YLH47 – LETM1 domain-containing protein YLH47, mitochondrial in Saccharomyces cerevisiae

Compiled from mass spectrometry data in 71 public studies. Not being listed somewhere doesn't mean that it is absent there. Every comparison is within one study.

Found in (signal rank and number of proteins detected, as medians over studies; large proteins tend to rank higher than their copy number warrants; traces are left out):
- meiotic cells: no. 840 of 2600 (1 study)
- cultured cells: no. 1200 of 3500 (56 studies, middle half 1000 to 1700)

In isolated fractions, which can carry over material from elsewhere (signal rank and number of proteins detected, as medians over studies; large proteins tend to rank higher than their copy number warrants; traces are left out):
- cultured cells, 3,000 g pellet: no. 320 of 3900 (1 study)
- cultured cells, carbonate-washed membranes: no. 280 of 2900 (1 study)
- cultured cells, 1,000 g pellet: no. 400 of 3900 (1 study)
- cultured cells, mitochondria: no. 370 of 2700 (6 studies, 97 to 560)
- cultured cells, ER membranes, Rtn1 immunoisolation: no. 460 of 2300 (1 study)
- cultured cells, ER membranes, Elo3 immunoisolation: no. 460 of 2100 (1 study)
- cultured cells, crude membranes: no. 610 of 3500 (1 study)
- cultured cells, vacuoles: no. 510 of 2100 (1 study)
- cultured cells, vacuolar membrane: no. 690 of 2600 (1 study)
- cultured cells, nucleus: no. 820 of 3300 (1 study)
- cultured cells, insoluble fraction: no. 850 of 3000 (2 studies, 760 to 950)
- cultured cells, 6,000 g pellet: no. 1100 of 4000 (1 study)

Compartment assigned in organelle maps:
- mitochondrion: yeast cells

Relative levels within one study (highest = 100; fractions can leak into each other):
- fractions of cultured cells: carbonate-washed membranes 100, ER membranes, Rtn1 immunoisolation 95, crude membranes 52, whole 33
- fractions of cultured cells: 3,000 g pellet 100, 1,000 g pellet 70, 6,000 g pellet 19, 24,000 g pellet 1

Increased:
- 2 ug/ml tunicamycin (3 h) vs untreated — whole-cell homogenate of Saccharomyces cerevisiae (strain SSY122) cells grown in SCD medium — 1.6x (n=3)

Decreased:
- nitrogen limitation (C/N 30) vs carbon limitation — Saccharomyces cerevisiae chemostat cultures at dilution rate 0.2 per hour — 1.4x (n=2)
- nitrogen limitation (C/N 50) vs carbon limitation — Saccharomyces cerevisiae chemostat cultures at dilution rate 0.2 per hour — 1.6x (n=2)
- desiccated and rehydrated soluble fraction vs total lysate — clarified lysate of Saccharomyces cerevisiae BY4742 cells from log-phase culture — 1.8x (n=3)

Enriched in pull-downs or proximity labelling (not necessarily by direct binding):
- HA-PUB1 WT pull-down vs background control pull-down — anti-HA pull-downs from Saccharomyces cerevisiae cell lysates — 6.7x (n=5)
- Hsp78-GFP pull-down vs control pull-down, both in rho0 cells — anti-GFP pull-downs from Saccharomyces cerevisiae rho0 cells lacking mitochondrial DNA grown in galactose medium — quantified only in rho0 Hsp78-GFP (n=4)
- intermembrane space APEX vs no APEX, wild type — streptavidin pull-downs of biotinylated proteins from isolated mitochondria of Saccharomyces cerevisiae — quantified only in WT IMS-APEX (n=4)

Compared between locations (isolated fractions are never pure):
- Elo3-isolated ER membranes vs whole cell lysate — Saccharomyces cerevisiae cells expressing Elo3 bait grown in SCD complete medium — 4.1x higher (n=3)
- Rtn1-isolated ER membranes vs whole cell lysate — Saccharomyces cerevisiae cells expressing Rtn1 bait grown in SCD complete medium — 4.1x higher (n=3)